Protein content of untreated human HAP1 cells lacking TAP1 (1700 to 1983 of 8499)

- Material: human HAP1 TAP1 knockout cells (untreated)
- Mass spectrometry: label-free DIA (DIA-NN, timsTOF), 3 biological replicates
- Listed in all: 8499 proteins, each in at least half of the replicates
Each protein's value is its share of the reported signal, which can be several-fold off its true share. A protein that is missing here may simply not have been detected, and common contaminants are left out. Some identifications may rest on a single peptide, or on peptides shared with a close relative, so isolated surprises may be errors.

- UCKL1 [0.012%]
- UBE2T [0.012%]
- GATD3 [0.012%]
- PAAF1 [0.012%]
- COQ5 [0.012%]
- S100A6 [0.012%]
- CDH2 [0.012%]
- BAG2 [0.012%]
- TMEM167A [0.012%]
- CAST [0.012%]
- ATAD1 [0.012%]
- FLII [0.012%]
- OSBP [0.012%]
- ATPAF1 [0.012%]
- PTBP3 [0.012%]
- EIF4G3 [0.012%]
- SLC16A1 [0.012%]
- EXOSC1 [0.012%]
- TOR1AIP1 [0.012%]
- RPL22L1 [0.012%]
- LGALS1 [0.012%]
- PTPN11 [0.012%]
- IMP4 [0.012%]
- UBA3 [0.012%]
- PRPF31 [0.012%]
- IRGQ [0.012%]
- PODXL [0.012%]
- ATP6V1H [0.012%]
- NUSAP1 [0.012%]
- BUD23 [0.012%]
- UMPS [0.012%]
- SLC25A10 [0.012%]
- FKBP5 [0.012%]
- KIF2A [0.012%]
- WDR46 [0.012%]
- PLP2 [0.012%]
- IST1 [0.012%]
- MDN1 [0.012%]
- NDRG3 [0.012%]
- AQR [0.012%]
- RABEP1 [0.012%]
- PDCL3 [0.012%]
- TLN2 [0.012%]
- PAWR [0.012%]
- MYDGF [0.012%]
- SAMM50 [0.012%]
- PHACTR4 [0.012%]
- PFDN5 [0.012%]
- KIF4A [0.012%]
- ENY2 [0.012%]
- EXOSC3 [0.012%]
- SUPT6H [0.012%]
- ARPC5 [0.011%]
- TMED4 [0.011%]
- STK39 [0.011%]
- SNX1 [0.011%]
- GTPBP1 [0.011%]
- RAB5B [0.011%]
- DCAF13 [0.011%]
- ACAD9 [0.011%]
- SNX3 [0.011%]
- GNA13 [0.011%]
- THOP1 [0.011%]
- TPP2 [0.011%]
- ASRGL1 [0.011%]
- ABCB7 [0.011%]
- MPG [0.011%]
- FN1 [0.011%]
- KCTD5 [0.011%]
- PLK4 [0.011%]
- CUL3 [0.011%]
- CTBP2 [0.011%]
- MTAP [0.011%]
- SLC29A1 [0.011%]
- DDX20 [0.011%]
- MAP2K2 [0.011%]
- HEATR1 [0.011%]
- GATAD2A [0.011%]
- CCNB1 [0.011%]
- GFUS [0.011%]
- XPNPEP1 [0.011%]
- UBE2O [0.011%]
- TWF1 [0.011%]
- CDCA8 [0.011%]
- CSTF1 [0.011%]
- AHCTF1 [0.011%]
- CRYM [0.011%]
- EIF2D [0.011%]
- ADISSP [0.011%]
- TMT1A [0.011%]
- PSMD9 [0.011%]
- POLR2E [0.011%]
- CPSF1 [0.011%]
- WDR36 [0.011%]
- PIN4 [0.011%]
- NT5C [0.011%]
- NUP58 [0.011%]
- MRPL12 [0.011%]
- GPX4 [0.011%]
- IK [0.011%]
- COTL1 [0.011%]
- MRI1 [0.011%]
- SUCLA2 [0.011%]
- RTL8C [0.011%]
- CPD [0.011%]
- RPP30 [0.011%]
- XPO5 [0.011%]
- RPL7L1 [0.011%]
- GLUL [0.011%]
- SQSTM1 [0.011%]
- DNTTIP2 [0.011%]
- GTSF1 [0.011%]
- KCTD15 [0.011%]
- SMARCA1 [0.011%]
- CD47 [0.011%]
- USP39 [0.011%]
- STAG2 [0.011%]
- CWF19L1 [0.011%]
- XAB2 [0.011%]
- PLBD2 [0.011%]
- CPSF2 [0.011%]
- ALDH3A2 [0.011%]
- LACTB2 [0.011%]
- DDX49 [0.011%]
- GEMIN2 [0.011%]
- HSD17B11 [0.011%]
- SMIM20 [0.011%]
- ALDH6A1 [0.011%]
- IDI1 [0.011%]
- YLPM1 [0.011%]
- SEC23IP [0.011%]
- PMVK [0.011%]
- RNF40 [0.011%]
- HSPBP1 [0.011%]
- NOL9 [0.011%]
- RING1 [0.011%]
- APOO [0.011%]
- ABCB10 [0.011%]
- MMUT [0.011%]
- CRK [0.011%]
- THOC2 [0.011%]
- PRKACA [0.011%]
- POLA1 [0.011%]
- LRRFIP1 [0.011%]
- ARF6 [0.011%]
- UCK2 [0.011%]
- DNAJB11 [0.011%]
- DCUN1D5 [0.011%]
- RRP1 [0.011%]
- THUMPD3 [0.011%]
- SMARCB1 [0.011%]
- GCLC [0.011%]
- TIMM17B [0.011%]
- EPS15L1 [0.011%]
- MBLAC2 [0.011%]
- TTC1 [0.011%]
- HINT2 [0.011%]
- NES [0.011%]
- AURKA [0.011%]
- PCYOX1 [0.011%]
- MYCBP [0.011%]
- SPAG9 [0.011%]
- AHCYL1 [0.011%]
- METAP1 [0.011%]
- SNRPC [0.011%]
- EPHX1 [0.011%]
- MOB4 [0.011%]
- SEPTIN6 [0.011%]
- SEH1L [0.011%]
- TKFC [0.011%]
- FTSJ3 [0.011%]
- SLAIN2 [0.011%]
- HGS [0.011%]
- TLE3 [0.011%]
- GABARAPL2 [0.011%]
- PWP1 [0.011%]
- VPS4A [0.011%]
- NDUFB3 [0.011%]
- LAMTOR1 [0.011%]
- CAMK2D [0.011%]
- UTP3 [0.011%]
- TMEM126A [0.011%]
- MRPS23 [0.011%]
- POLA2 [0.011%]
- SEC23B [0.011%]
- HMGA2 [0.011%]
- FDXR [0.011%]
- YKT6 [0.011%]
- PDE12 [0.011%]
- AK6 [0.011%]
- SDF2L1 [0.011%]
- DCK [0.011%]
- CHAF1B [0.011%]
- TIA1 [0.011%]
- GRK2 [0.011%]
- EPPK1 [0.011%]
- PPP4C [0.011%]
- TMOD3 [0.011%]
- CTNND1 [0.011%]
- GET4 [0.011%]
- ERGIC1 [0.011%]
- GLRX5 [0.011%]
- AARS2 [0.011%]
- IARS2 [0.011%]
- HMGN5 [0.011%]
- ARHGEF1 [0.011%]
- MTX2 [0.011%]
- UFL1 [0.011%]
- UBXN1 [0.011%]
- SNX5 [0.011%]
- CFDP1 [0.01%]
- UBE2D1/UBE2D4 [0.01%]
- DHX16 [0.01%]
- COMMD4 [0.01%]
- AURKB [0.01%]
- NCOA5 [0.01%]
- NCKAP1 [0.01%]
- HPF1 [0.01%]
- NDUFS8 [0.01%]
- PMM2 [0.01%]
- PATZ1 [0.01%]
- IFT27 [0.01%]
- QRICH1 [0.01%]
- CERS2 [0.01%]
- ATOX1 [0.01%]
- HCCS [0.01%]
- APIP [0.01%]
- GPKOW [0.01%]
- GBF1 [0.01%]
- EXOSC10 [0.01%]
- METTL13 [0.01%]
- SNX12 [0.01%]
- SIN3A [0.01%]
- UBTF [0.01%]
- BDH2 [0.01%]
- DYNC1LI2 [0.01%]
- ADI1 [0.01%]
- ARFGAP2 [0.01%]
- ARL2BP [0.01%]
- TXLNA [0.01%]
- NUP153 [0.01%]
- EFNB1 [0.01%]
- GNL1 [0.01%]
- PUM1 [0.01%]
- EDC3 [0.01%]
- GNS [0.01%]
- RAPH1 [0.01%]
- ASS1 [0.01%]
- ALKBH5 [0.01%]
- NDUFA10 [0.01%]
- CHMP1A [0.01%]
- GINS4 [0.01%]
- MRPL39 [0.01%]
- SPTLC1 [0.01%]
- ILKAP [0.01%]
- LARP4B [0.01%]
- NCSTN [0.01%]
- UBE2G1 [0.01%]
- RFC1 [0.01%]
- MRPS27 [0.01%]
- RCL1 [0.01%]
- ABCF3 [0.01%]
- NUDT1 [0.01%]
- RABL6 [0.01%]
- TRUB1 [0.01%]
- RTF1 [0.01%]
- ACADSB [0.01%]
- GTF3C4 [0.01%]
- LARP7 [0.01%]
- NTPCR [0.01%]
- POLE3 [0.01%]
- PLRG1 [0.01%]
- CORO7 [0.01%]
- SOAT1 [0.01%]
- CHMP5 [0.01%]
- SPCS1 [0.01%]
- TPX2 [0.01%]
- PUS7 [0.01%]
- VRK1 [0.01%]
- TMEM43 [0.01%]
- TIMM8A [0.01%]
- GALK2 [0.01%]
- LRRC41 [0.01%]
- PTK7 [0.01%]